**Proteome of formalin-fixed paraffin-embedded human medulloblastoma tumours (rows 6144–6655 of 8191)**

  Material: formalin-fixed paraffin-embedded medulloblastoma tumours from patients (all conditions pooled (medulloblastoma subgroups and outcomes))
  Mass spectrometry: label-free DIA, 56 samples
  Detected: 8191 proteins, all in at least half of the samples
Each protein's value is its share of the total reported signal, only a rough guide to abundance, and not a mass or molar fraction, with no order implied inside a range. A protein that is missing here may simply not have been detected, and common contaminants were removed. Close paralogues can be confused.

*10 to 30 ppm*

| gene name | protein name |
| --- | --- |
| ABCA3 | Phospholipid-transporting ATPase ABCA3 |
| ABHD17B | Alpha/beta hydrolase domain-containing protein 17B |
| ABI3 | ABI gene family member 3 |
| ABLIM3 | Actin-binding LIM protein 3 |
| ACOX3 | Peroxisomal acyl-coenzyme A oxidase 3 |
| ACTMAP | Actin maturation protease |
| ADCY6 | Adenylate cyclase type 6 |
| ADGRL2 | Adhesion G protein-coupled receptor L2 |
| AGTPBP1 | Cytosolic carboxypeptidase 1 |
| AMIGO1 | Amphoterin-induced protein 1 |
| ANAPC10 | Anaphase-promoting complex subunit 10 |
| ANGEL2 | Protein angel homolog 2 |
| AP1G2 | AP-1 complex subunit gamma-like 2 |
| AP4S1 | AP-4 complex subunit sigma-1 |
| APCDD1 | Protein APCDD1 |
| APOC1 | Apolipoprotein C-I |
| AQP4 | Aquaporin-4 |
| ARAF | Serine/threonine-protein kinase A-Raf |
| ARHGAP4 | Rho GTPase-activating protein 4 |
| ARHGAP42 | Rho GTPase-activating protein 42 |
| ARHGAP6 | Rho GTPase-activating protein 6 |
| ARMT1 | Damage-control phosphatase ARMT1 |
| ASF1B | Histone chaperone ASF1B |
| ATG13 | Autophagy-related protein 13 |
| ATP13A2 | Polyamine-transporting ATPase 13A2 |
| ATP2B3 | Plasma membrane calcium-transporting ATPase 3 |
| ATP8A2 | Phospholipid-transporting ATPase IB |
| AURKB | Aurora kinase B |
| AVEN | Cell death regulator Aven |
| B3GLCT | Beta-1,3-glucosyltransferase |
| B4GALNT1 | Beta-1,4 N-acetylgalactosaminyltransferase 1 |
| B4GALT4 | Beta-1,4-galactosyltransferase 4 |
| BAALC | Brain and acute leukemia cytoplasmic protein |
| BCL9 | B-cell CLL/lymphoma 9 protein |
| BEND5 | BEN domain-containing protein 5 |
| BIN2 | Bridging integrator 2 |
| BLOC1S4 | Biogenesis of lysosome-related organelles complex 1 subunit 4 |
| BLTP3A | Bridge-like lipid transfer protein family member 3A |
| BRD9 | Bromodomain-containing protein 9 |
| BRPF3 | Bromodomain and PHD finger-containing protein 3 |
| BRWD1 | Bromodomain and WD repeat-containing protein 1 |
| C11orf96 | Uncharacterized protein C11orf96 |
| C1D | Nuclear nucleic acid-binding protein C1D |
| C1QA | Complement C1q subcomponent subunit A |
| C2CD2L | Phospholipid transfer protein C2CD2L |
| C2orf76 | UPF0538 protein C2orf76 |
| CA8 | Carbonic anhydrase-related protein |
| CABLES1 | CDK5 and ABL1 enzyme substrate 1 |
| CACNB3 | Voltage-dependent L-type calcium channel subunit beta-3 |
| CALCOCO2 | Calcium-binding and coiled-coil domain-containing protein 2 |
| CANT1 | Soluble calcium-activated nucleotidase 1 |
| CBX6 | Chromobox protein homolog 6 |
| CC2D1B | Coiled-coil and C2 domain-containing protein 1B |
| CCDC59 | Thyroid transcription factor 1-associated protein 26 |
| CCDC97 | Coiled-coil domain-containing protein 97 |
| CCNT2 | Cyclin-T2 |
| CCNYL1 | Cyclin-Y-like protein 1 |
| CD151 | CD151 antigen |
| CD34 | Hematopoietic progenitor cell antigen CD34 |
| CDH6 | Cadherin-6 |
| CDKAL1 | Threonylcarbamoyladenosine tRNA methylthiotransferase |
| CDYL | Chromodomain Y-like protein |
| CEMIP2 | Cell surface hyaluronidase CEMIP2 |
| CETN2 | Centrin-2 |
| CHCHD1 | Small ribosomal subunit protein mS37 |
| CHD1 | Chromodomain-helicase-DNA-binding protein 1 |
| CHI3L1 | Chitinase-3-like protein 1 |
| CHPF | Chondroitin sulfate synthase 2 |
| CHST14 | Carbohydrate sulfotransferase 14 |
| CKAP2L | Cytoskeleton-associated protein 2-like |
| CLASRP | CLK4-associating serine/arginine rich protein |
| CLK1 | Dual specificity protein kinase CLK1 |
| CLYBL | Citramalyl-CoA lyase, mitochondrial |
| CNBP | CCHC-type zinc finger nucleic acid binding protein |
| CNTROB | Centrobin |
| COBLL1 | Cordon-bleu protein-like 1 |
| COL5A2 | Collagen alpha-2(V) chain |
| COQ8B | Atypical kinase COQ8B, mitochondrial |
| COX20 | Cytochrome c oxidase assembly protein COX20, mitochondrial |
| CSDC2 | Cold shock domain-containing protein C2 |
| CTDNEP1 | CTD nuclear envelope phosphatase 1 |
| CTSL | Procathepsin L |
| CYBC1 | Cytochrome b-245 chaperone 1 |
| CYTH3 | Cytohesin-3 |
| DCAF6 | DDB1- and CUL4-associated factor 6 |
| DDX28 | Probable ATP-dependent RNA helicase DDX28 |
| DDX55 | ATP-dependent RNA helicase DDX55 |
| DENND10 | DENN domain-containing protein 10 |
| DENND2A | DENN domain-containing protein 2A |
| DENND2B | DENN domain-containing protein 2B |
| DGKG | Diacylglycerol kinase gamma |
| DHODH | Dihydroorotate dehydrogenase (quinone), mitochondrial |
| DNAJC16 | DnaJ homolog subfamily C member 16 |
| DNMBP | Dynamin-binding protein |
| DNTTIP1 | Deoxynucleotidyltransferase terminal-interacting protein 1 |
| DOCK6 | Dedicator of cytokinesis protein 6 |
| DOCK8 | Dedicator of cytokinesis protein 8 |
| DOP1A | Protein DOP1A |
| DPEP1 | Dipeptidase 1 |
| DPH5 | Diphthine methyl ester synthase |
| DSCAML1 | Cell adhesion molecule DSCAML1 |
| DSCC1 | Sister chromatid cohesion protein DCC1 |
| EBAG9 | Receptor-binding cancer antigen expressed on SiSo cells |
| ECD | Protein ecdysoneless homolog |
| ECE1 | Endothelin-converting enzyme 1 |
| ECSIT | Evolutionarily conserved signaling intermediate in Toll pathway, mitochondrial |
| EEF1AKMT2 | EEF1A lysine methyltransferase 2 |
| EEPD1 | Endonuclease/exonuclease/phosphatase family domain-containing protein 1 |
| EGFLAM | Pikachurin |
| ELFN2 | Protein phosphatase 1 regulatory subunit 29 |
| ELMO1 | Engulfment and cell motility protein 1 |
| ENPP6 | Glycerophosphocholine cholinephosphodiesterase ENPP6 |
| EOGT | EGF domain-specific O-linked N-acetylglucosamine transferase |
| EPC1 | Enhancer of polycomb homolog 1 |
| EPG5 | Ectopic P granules protein 5 homolog |
| ERG28 | Ergosterol biosynthetic protein 28 homolog |
| EXTL3 | Exostosin-like 3 |
| F11 | Coagulation factor XI |
| F5 | Coagulation factor V |
| FAAP100 | Fanconi anemia core complex-associated protein 100 |
| FAM133B | Protein FAM133B |
| FAM221A | Protein FAM221A |
| FAM89B | Leucine repeat adapter protein 25 |
| FAM98C | Protein FAM98C |
| FANCI | Fanconi anemia group I protein |
| FASTKD2 | FAST kinase domain-containing protein 2, mitochondrial |
| FBRSL1 | Fibrosin-1-like protein |
| FBXO28 | F-box only protein 28 |
| FBXO41 | F-box only protein 41 |
| FBXO6 | F-box only protein 6 |
| FCF1 | rRNA-processing protein FCF1 homolog |
| FCGR3A | Low affinity immunoglobulin gamma Fc region receptor III-A |
| FDFT1 | Squalene synthase |
| FDX1 | Adrenodoxin, mitochondrial |
| FGD1 | FYVE, RhoGEF and PH domain-containing protein 1 |
| FHIP1B | FHF complex subunit HOOK-interacting protein 1B |
| FPGT | Fucose-1-phosphate guanylyltransferase |
| FRA10AC1 | Protein FRA10AC1 |
| FUT8 | Alpha-(1,6)-fucosyltransferase |
| FZD1 | Frizzled-1 |
| GAB1 | GRB2-associated-binding protein 1 |
| GABRA1 | Gamma-aminobutyric acid receptor subunit alpha-1 |
| GABRG2 | Gamma-aminobutyric acid receptor subunit gamma-2 |
| GALNT10 | Polypeptide N-acetylgalactosaminyltransferase 10 |
| GAP43 | Neuromodulin |
| GAS7 | Growth arrest-specific protein 7 |
| GFOD2 | Glucose-fructose oxidoreductase domain-containing protein 2 |
| GIMAP8 | GTPase IMAP family member 8 |
| GNG4 | Guanine nucleotide-binding protein G(I)/G(S)/G(O) subunit gamma-4 |
| GPATCH4 | G patch domain-containing protein 4 |
| GPS2 | G protein pathway suppressor 2 |
| GRB10 | Growth factor receptor-bound protein 10 |
| GTF2E2 | Transcription initiation factor IIE subunit beta |
| GTF2H1 | General transcription factor IIH subunit 1 |
| GTPBP6 | Putative GTP-binding protein 6 |
| GTSE1 | G2 and S phase-expressed protein 1 |
| GUCY1A1 | Guanylate cyclase soluble subunit alpha-1 |
| GUF1 | Translation factor GUF1, mitochondrial |
| HDAC8 | Histone deacetylase 8 |
| HEATR6 | HEAT repeat-containing protein 6 |
| HMCN1 | Hemicentin-1 |
| HOOK2 | Protein Hook homolog 2 |
| HSD11B2 | 11-beta-hydroxysteroid dehydrogenase type 2 |
| HSP90AB4P | Putative heat shock protein HSP 90-beta 4 |
| HYAL2 | Hyaluronidase-2 |
| HYCC1 | Hyccin |
| HYCC2 | Hyccin 2 |
| ICAM3 | Intercellular adhesion molecule 3 |
| IFT88 | Intraflagellar transport protein 88 homolog |
| IGLV7-43 | Immunoglobulin lambda variable 7-43 |
| INO80C | INO80 complex subunit C |
| INO80E | INO80 complex subunit E |
| INPP5D | Phosphatidylinositol 3,4,5-trisphosphate 5-phosphatase 1 |
| INPP5E | Phosphatidylinositol polyphosphate 5-phosphatase type IV |
| INPP5K | Inositol polyphosphate 5-phosphatase K |
| INPPL1 | Phosphatidylinositol 3,4,5-trisphosphate 5-phosphatase 2 |
| INSM2 | Insulinoma-associated protein 2 |
| IRF2 | Interferon regulatory factor 2 |
| IRS1 | Insulin receptor substrate 1 |
| ISG15 | Ubiquitin-like protein ISG15 |
| ITGB8 | Integrin beta-8 |
| ITPR2 | Inositol 1,4,5-trisphosphate-gated calcium channel ITPR2 |
| JAGN1 | Protein jagunal homolog 1 |
| KANK3 | KN motif and ankyrin repeat domain-containing protein 3 |
| KAT2A | Histone acetyltransferase KAT2A |
| KATNA1 | Katanin p60 ATPase-containing subunit A1 |
| KBTBD4 | Kelch repeat and BTB domain-containing protein 4 |
| KCTD18 | BTB/POZ domain-containing protein KCTD18 |
| KDM4B | Lysine-specific demethylase 4B |
| KIAA1958 | Uncharacterized protein KIAA1958 |
| KIF20A | Kinesin-like protein KIF20A |
| KLHDC2 | Kelch domain-containing protein 2 |
| KLHDC8A | Kelch domain-containing protein 8A |
| KLHL9 | Kelch-like protein 9 |
| KMT2E | Inactive histone-lysine N-methyltransferase 2E |
| KNOP1 | Lysine-rich nucleolar protein 1 |
| KXD1 | KxDL motif-containing protein 1 |
| L3HYPDH | Trans-3-hydroxy-L-proline dehydratase |
| LACTB | Serine beta-lactamase-like protein LACTB, mitochondrial |
| LACTB2 | Endoribonuclease LACTB2 |
| LCMT2 | tRNA wybutosine-synthesizing protein 4 |
| LGMN | Legumain |
| LLPH | Protein LLP homolog |
| LONRF2 | LON peptidase N-terminal domain and RING finger protein 2 |
| LPIN2 | Phosphatidate phosphatase LPIN2 |
| LRCH3 | DISP complex protein LRCH3 |
| LRFN4 | Leucine-rich repeat and fibronectin type-III domain-containing protein 4 |
| LRIG1 | Leucine-rich repeats and immunoglobulin-like domains protein 1 |
| LRRC38 | Leucine-rich repeat-containing protein 38 |
| LTBP1 | Latent-transforming growth factor beta-binding protein 1 |
| LTV1 | Protein LTV1 homolog |
| LYRM1 | LYR motif-containing protein 1 |
| LYRM2 | LYR motif-containing protein 2 |
| M6PR | Cation-dependent mannose-6-phosphate receptor |
| MAN1C1 | Mannosyl-oligosaccharide 1,2-alpha-mannosidase IC |
| MAN2B2 | Epididymis-specific alpha-mannosidase |
| MAP3K4 | Mitogen-activated protein kinase kinase kinase 4 |
| MAP4K3 | Mitogen-activated protein kinase kinase kinase kinase 3 |
| MARF1 | Meiosis regulator and mRNA stability factor 1 |
| MARS2 | Methionine--tRNA ligase, mitochondrial |
| MCAT | Malonyl-CoA-acyl carrier protein transacylase, mitochondrial |
| MCL1 | Induced myeloid leukemia cell differentiation protein Mcl-1 |
| MEA1 | Male-enhanced antigen 1 |
| MED10 | Mediator of RNA polymerase II transcription subunit 10 |
| MGAT5 | Alpha-1,6-mannosylglycoprotein 6-beta-N-acetylglucosaminyltransferase A |
| MICALL2 | MICAL-like protein 2 |
| MIF4GD | MIF4G domain-containing protein |
| MINDY3 | Ubiquitin carboxyl-terminal hydrolase MINDY-3 |
| MMP2 | 72 kDa type IV collagenase |
| MNDA | Myeloid cell nuclear differentiation antigen |
| MRPL33 | Large ribosomal subunit protein bL33m |
| MRTFA | Myocardin-related transcription factor A |
| MSL3 | MSL complex subunit 3 |
| MT-ATP8 | ATP synthase F(0) complex subunit 8 |
| MTF2 | Metal-response element-binding transcription factor 2 |
| MTFMT | Methionyl-tRNA formyltransferase, mitochondrial |
| MTHFR | Methylenetetrahydrofolate reductase (NADPH) |
| MTMR12 | Myotubularin-related protein 12 |
| MXRA5 | Matrix-remodeling-associated protein 5 |
| NBDY | Negative regulator of P-body association |
| NCAPH2 | Condensin-2 complex subunit H2 |
| NCOA2 | Nuclear receptor coactivator 2 |
| NDE1 | Nuclear distribution protein nudE homolog 1 |
| NDUFAF1 | Complex I intermediate-associated protein 30, mitochondrial |
| NDUFAF5 | Arginine-hydroxylase NDUFAF5, mitochondrial |
| NDUFB7 | NADH dehydrogenase [ubiquinone] 1 beta subcomplex subunit 7 |
| NEK4 | Serine/threonine-protein kinase Nek4 |
| NEURL4 | Neuralized-like protein 4 |
| NFKB2 | Nuclear factor NF-kappa-B p100 subunit |
| NHEJ1 | Non-homologous end-joining factor 1 |
| NMD3 | 60S ribosomal export protein NMD3 |
| NME6 | Nucleoside diphosphate kinase 6 |
| NOL8 | Nucleolar protein 8 |
| NPRL3 | GATOR1 complex protein NPRL3 |
| NPTXR | Neuronal pentraxin receptor |
| NSUN4 | 5-cytosine rRNA methyltransferase NSUN4 |
| NUBPL | Iron-sulfur cluster transfer protein NUBPL |
| NUDT14 | Uridine diphosphate glucose pyrophosphatase NUDT14 |
| NUDT4B | Diphosphoinositol polyphosphate phosphohydrolase NUDT4B |
| NYNRIN | Protein NYNRIN |
| OBSL1 | Obscurin-like protein 1 |
| OMD | Osteomodulin |
| OSBPL5 | Oxysterol-binding protein-related protein 5 |
| P4HA2 | Prolyl 4-hydroxylase subunit alpha-2 |
| PABIR1 | PPP2R1A-PPP2R2A-interacting phosphatase regulator 1 |
| PAK3 | Serine/threonine-protein kinase PAK 3 |
| PALMD | Palmdelphin |
| PAM | Peptidyl-glycine alpha-amidating monooxygenase |
| PANK1 | Pantothenate kinase 1 |
| PARD6G | Partitioning defective 6 homolog gamma |
| PATJ | InaD-like protein |
| PBX2 | Pre-B-cell leukemia transcription factor 2 |
| PCSK1N | ProSAAS |
| PDCD2 | Programmed cell death protein 2 |
| PDE4B | 3',5'-cyclic-AMP phosphodiesterase 4B |
| PDE7A | High affinity 3',5'-cyclic-AMP phosphodiesterase 7A |
| PIBF1 | Progesterone-induced-blocking factor 1 |
| PIK3CD | Phosphatidylinositol 4,5-bisphosphate 3-kinase catalytic subunit delta isoform |
| PITPNM2 | Membrane-associated phosphatidylinositol transfer protein 2 |
| PLEKHA1 | Pleckstrin homology domain-containing family A member 1 |
| PLEKHA6 | Pleckstrin homology domain-containing family A member 6 |
| PLEKHM2 | Pleckstrin homology domain-containing family M member 2 |
| PLS1 | Plastin-1 |
| PLSCR4 | Phospholipid scramblase 4 |
| POGLUT2 | Protein O-glucosyltransferase 2 |
| POLE | DNA polymerase epsilon catalytic subunit A |
| POLR1F | DNA-directed RNA polymerase I subunit RPA43 |
| POT1 | Protection of telomeres protein 1 |
| PRKAG2 | 5'-AMP-activated protein kinase subunit gamma-2 |
| PRKCD | Protein kinase C delta type |
| PRPS2 | Ribose-phosphate pyrophosphokinase 2 |
| PRXL2B | Prostamide/prostaglandin F synthase |
| PSD | PH and SEC7 domain-containing protein 1 |
| PSME3IP1 | PSME3-interacting protein |
| PTRH1 | Peptidyl-tRNA hydrolase |
| PTX3 | Pentraxin-related protein PTX3 |
| QPCT | Glutaminyl-peptide cyclotransferase |
| QPCTL | Glutaminyl-peptide cyclotransferase-like protein |
| R3HDM2 | R3H domain-containing protein 2 |
| RAB11FIP5 | Rab11 family-interacting protein 5 |
| RAB27B | Ras-related protein Rab-27B |
| RAB28 | Ras-related protein Rab-28 |
| RAB9B | Ras-related protein Rab-9B |
| RAD1 | Cell cycle checkpoint protein RAD1 |
| RAD51C | DNA repair protein RAD51 homolog 3 |
| RAD54L2 | Helicase ARIP4 |
| RAP1GAP | Rap1 GTPase-activating protein 1 |
| RASA2 | Ras GTPase-activating protein 2 |
| RBPMS | RNA-binding protein with multiple splicing |
| RC3H2 | Roquin-2 |
| RDH10 | Retinol dehydrogenase 10 |
| RECQL5 | ATP-dependent DNA helicase Q5 |
| REEP1 | Receptor expression-enhancing protein 1 |
| RELL1 | RELT-like protein 1 |
| RINT1 | RAD50-interacting protein 1 |
| RNASET2 | Ribonuclease T2 |
| RNF14 | E3 ubiquitin-protein ligase RNF14 |
| RNF146 | E3 ubiquitin-protein ligase RNF146 |
| RP9 | Retinitis pigmentosa 9 protein |
| RPE | Ribulose-phosphate 3-epimerase |
| RRP7A | Ribosomal RNA-processing protein 7 homolog A |
| RSAD1 | Radical S-adenosyl methionine domain-containing protein 1, mitochondrial |
| RTN4IP1 | NAD(P)H oxidoreductase RTN4IP1, mitochondrial |
| RWDD1 | RWD domain-containing protein 1 |
| S100A12 | Protein S100-A12 |
| SAC3D1 | SAC3 domain-containing protein 1 |
| SAV1 | Protein salvador homolog 1 |
| SCAP | Sterol regulatory element-binding protein cleavage-activating protein |
| SCIN | Scinderin |
| SCRT1 | Transcriptional repressor scratch 1 |
| SCYL3 | Protein-associating with the carboxyl-terminal domain of ezrin |
| SEC11C | Signal peptidase complex catalytic subunit SEC11C |
| SEMA4B | Semaphorin-4B |
| SHARPIN | Sharpin |
| SHROOM2 | Protein Shroom2 |
| SIRT1 | NAD-dependent protein deacetylase sirtuin-1 |
| SLC22A23 | Solute carrier family 22 member 23 |
| SLC25A25 | Mitochondrial adenyl nucleotide antiporter SLC25A25 |
| SLC25A29 | Mitochondrial basic amino acids transporter |
| SLC30A6 | Zinc transporter 6 |
| SLC43A3 | Equilibrative nucleobase transporter 1 |
| SLC6A11 | Sodium- and chloride-dependent GABA transporter 3 |
| SLC6A3 | Sodium-dependent dopamine transporter |
| SLC8A3 | Sodium/calcium exchanger 3 |
| SMG5 | Nonsense-mediated mRNA decay factor SMG5 |
| SMURF2 | E3 ubiquitin-protein ligase SMURF2 |
| SNAPC4 | snRNA-activating protein complex subunit 4 |
| SNCAIP | Synphilin-1 |
| SNX33 | Sorting nexin-33 |
| SOWAHC | Ankyrin repeat domain-containing protein SOWAHC |
| SPATA33 | Spermatogenesis-associated protein 33 |
| SPG11 | Spatacsin |
| SPOCK2 | Testican-2 |
| SPP1 | Osteopontin |
| SPTLC2 | Serine palmitoyltransferase 2 |
| SPTY2D1 | Protein SPT2 homolog |
| SRA1 | Steroid receptor RNA activator 1 |
| SREBF2 | Sterol regulatory element-binding protein 2 |
| STIM2 | Stromal interaction molecule 2 |
| STOX2 | Storkhead-box protein 2 |
| STXBP2 | Syntaxin-binding protein 2 |
| SUFU | Suppressor of fused homolog |
| SULT4A1 | Sulfotransferase 4A1 |
| SUPT20H | Transcription factor SPT20 homolog |
| SYT6 | Synaptotagmin-6 |
| TBC1D1 | TBC1 domain family member 1 |
| TBC1D16 | TBC1 domain family member 16 |
| TBC1D22B | TBC1 domain family member 22B |
| TCIRG1 | V-type proton ATPase 116 kDa subunit a 3 |
| THAP12 | 52 kDa repressor of the inhibitor of the protein kinase |
| TIAM1 | Rho guanine nucleotide exchange factor TIAM1 |
| TJAP1 | Tight junction-associated protein 1 |
| TMEFF1 | Tomoregulin-1 |
| TMEM123 | Porimin |
| TMEM41B | Transmembrane protein 41B |
| TMEM87A | Transmembrane protein 87A |
| TMF1 | TATA element modulatory factor |
| TOMM20 | Mitochondrial import receptor subunit TOM20 homolog |
| TPBG | Trophoblast glycoprotein |
| TRIM27 | Zinc finger protein RFP |
| TRMU | Mitochondrial tRNA-specific 2-thiouridylase 1 |
| TSR3 | 18S rRNA aminocarboxypropyltransferase |
| TTC27 | Tetratricopeptide repeat protein 27 |
| TTPAL | Alpha-tocopherol transfer protein-like |
| TYK2 | Non-receptor tyrosine-protein kinase TYK2 |
| UACA | Uveal autoantigen with coiled-coil domains and ankyrin repeats |
| UBA7 | Ubiquitin-like modifier-activating enzyme 7 |
| UBAP1 | Ubiquitin-associated protein 1 |
| UBAP2 | Ubiquitin-associated protein 2 |
| UPF3A | Regulator of nonsense transcripts 3A |
| USP16 | Ubiquitin carboxyl-terminal hydrolase 16 |
| USP32 | Ubiquitin carboxyl-terminal hydrolase 32 |
| USP35 | Ubiquitin carboxyl-terminal hydrolase 35 |
| USP40 | Ubiquitin carboxyl-terminal hydrolase 40 |
| VASN | Vasorin |
| VEZT | Vezatin |
| VMA22 | Vacuolar ATPase assembly protein VMA22 |
| VMP1 | Vacuole membrane protein 1 |
| VPS37A | Vacuolar protein sorting-associated protein 37A |
| VPS37D | Vacuolar protein sorting-associated protein 37D |
| WBP4 | WW domain-binding protein 4 |
| WDR35 | WD repeat-containing protein 35 |
| WDR54 | WD repeat-containing protein 54 |
| WDR55 | WD repeat-containing protein 55 |
| WDR59 | GATOR2 complex protein WDR59 |
| WDR89 | WD repeat-containing protein 89 |
| WWP2 | NEDD4-like E3 ubiquitin-protein ligase WWP2 |
| XPR1 | Solute carrier family 53 member 1 |
| YBX3 | Y-box-binding protein 3 |
| ZBED1 | E3 SUMO-protein ligase ZBED1 |
| ZBTB11 | Zinc finger and BTB domain-containing protein 11 |
| ZBTB12 | Zinc finger and BTB domain-containing protein 12 |
| ZBTB21 | Zinc finger and BTB domain-containing protein 21 |
| ZBTB43 | Zinc finger and BTB domain-containing protein 43 |
| ZC3H6 | Zinc finger CCCH domain-containing protein 6 |
| ZFP62 | Zinc finger protein 62 homolog |
| ZKSCAN4 | Zinc finger protein with KRAB and SCAN domains 4 |
| ZMAT4 | Zinc finger matrin-type protein 4 |
| ZNF25 | Zinc finger protein 25 |
| ZNF397 | Zinc finger protein 397 |
| ZNF592 | Zinc finger protein 592 |
| ZNF608 | Zinc finger protein 608 |
| ZNF644 | Zinc finger protein 644 |
| ZNF646 | Zinc finger protein 646 |
| ZNHIT2 | Zinc finger HIT domain-containing protein 2 |
| ZSCAN30 | Zinc finger and SCAN domain-containing protein 30 |

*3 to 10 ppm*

| gene | protein name |
| --- | --- |
| ABHD5 | 1-acylglycerol-3-phosphate O-acyltransferase ABHD5 |
| ACAD11 | Acyl-CoA dehydrogenase family member 11 |
| ADAM9 | Disintegrin and metalloproteinase domain-containing protein 9 |
| AGAP2 | Arf-GAP with GTPase, ANK repeat and PH domain-containing protein 2 |
| ALKBH7 | Alpha-ketoglutarate-dependent dioxygenase alkB homolog 7, mitochondrial |
| ARHGAP31 | Rho GTPase-activating protein 31 |
| ARHGAP32 | Rho GTPase-activating protein 32 |
| CCNT1 | Cyclin-T1 |
| CD99L2 | CD99 antigen-like protein 2 |
| CDK14 | Cyclin-dependent kinase 14 |
| CGNL1 | Cingulin-like protein 1 |
| CIP2A | Protein CIP2A |
| CREBZF | CREB/ATF bZIP transcription factor |
| DENND6A | Protein DENND6A |
| DPF1 | Zinc finger protein neuro-d4 |
| DYNLT2B | Dynein light chain Tctex-type protein 2B |
| EFHD1 | EF-hand domain-containing protein D1 |
| EIF2D | Eukaryotic translation initiation factor 2D |
| ENPP4 | Bis(5'-adenosyl)-triphosphatase ENPP4 |
| ESF1 | ESF1 homolog |
| FARP2 | FERM, ARHGEF and pleckstrin domain-containing protein 2 |
| FBRS | Probable fibrosin-1 |
| FRRS1L | DOMON domain-containing protein FRRS1L |
| GEMIN6 | Gem-associated protein 6 |
| GIMAP1 | GTPase IMAP family member 1 |
| GNG10 | Guanine nucleotide-binding protein G(I)/G(S)/G(O) subunit gamma-10 |
| GTF2H4 | General transcription factor IIH subunit 4 |
| HEXIM2 | Protein HEXIM2 |
| HPS5 | BLOC-2 complex member HPS5 |
| IFT172 | Intraflagellar transport protein 172 homolog |
| IFT46 | Intraflagellar transport protein 46 homolog |
| IGF2BP2 | Insulin-like growth factor 2 mRNA-binding protein 2 |
| IGLV2-11 | Immunoglobulin lambda variable 2-11 |
| IL16 | Pro-interleukin-16 |
| IL6ST | Interleukin-6 receptor subunit beta |
| ITGB1BP1 | Integrin beta-1-binding protein 1 |
| JMJD8 | JmjC domain-containing protein 8 |
| KANK1 | KN motif and ankyrin repeat domain-containing protein 1 |
| KCNAB2 | Voltage-gated potassium channel subunit beta-2 |
| KMT5B | Histone-lysine N-methyltransferase KMT5B |
| LRIF1 | Ligand-dependent nuclear receptor-interacting factor 1 |
| MAP3K7 | Mitogen-activated protein kinase kinase kinase 7 |
| MAPK8IP2 | C-Jun-amino-terminal kinase-interacting protein 2 |
| MARCHF5 | E3 ubiquitin-protein ligase MARCHF5 |
| MBNL1 | Muscleblind-like protein 1 |
| MLLT6 | Protein AF-17 |
| MRPS35 | Small ribosomal subunit protein mS35 |
| NANP | N-acylneuraminate-9-phosphatase |
| NDC80 | Kinetochore protein NDC80 homolog |
| NSA2 | Ribosome biogenesis protein NSA2 homolog |
| OLFM1 | Noelin |
| OSBPL3 | Oxysterol-binding protein-related protein 3 |
| OSTC | Oligosaccharyltransferase complex subunit OSTC |
| PAFAH2 | Platelet-activating factor acetylhydrolase 2, cytoplasmic |
| PARD6B | Partitioning defective 6 homolog beta |
| PCDH17 | Protocadherin-17 |
| PFKFB4 | 6-phosphofructo-2-kinase/fructose-2,6-bisphosphatase 4 |
| PHKG2 | Phosphorylase b kinase gamma catalytic chain, liver/testis isoform |
| PIEZO1 | Piezo-type mechanosensitive ion channel component 1 |
| PNISR | Arginine/serine-rich protein PNISR |
| POLRMT | DNA-directed RNA polymerase, mitochondrial |
| PPP1R3D | Protein phosphatase 1 regulatory subunit 3D |
| PRDM15 | PR domain zinc finger protein 15 |
| RARS2 | Probable arginine--tRNA ligase, mitochondrial |
| RBM23 | Probable RNA-binding protein 23 |
| REPS2 | RalBP1-associated Eps domain-containing protein 2 |
| SEMA3A | Semaphorin-3A |
| SENP1 | Sentrin-specific protease 1 |
| SHANK3 | SH3 and multiple ankyrin repeat domains protein 3 |
| SMARCAL1 | SWI/SNF-related matrix-associated actin-dependent regulator of chromatin subfamily A-like protein 1 |
| SNUPN | Snurportin-1 |
| SSH1 | Protein phosphatase Slingshot homolog 1 |
| STMN3 | Stathmin-3 |
| TAB2 | TGF-beta-activated kinase 1 and MAP3K7-binding protein 2 |
| TAF3 | Transcription initiation factor TFIID subunit 3 |
| TANGO6 | Transport and Golgi organization protein 6 homolog |
| TMEM63A | Mechanosensitive cation channel TMEM63A |
| TYW5 | tRNA wybutosine-synthesizing protein 5 |
| UNC5B | Netrin receptor UNC5B |
| WDR20 | WD repeat-containing protein 20 |
| ZC3H7A | Zinc finger CCCH domain-containing protein 7A |
| ZC4H2 | Zinc finger C4H2 domain-containing protein |
| ZFHX2 | Zinc finger homeobox protein 2 |
| ZNF526 | Zinc finger protein 526 |
| ZNF564 | Zinc finger protein 564 |
| ZNF771 | Zinc finger protein 771 |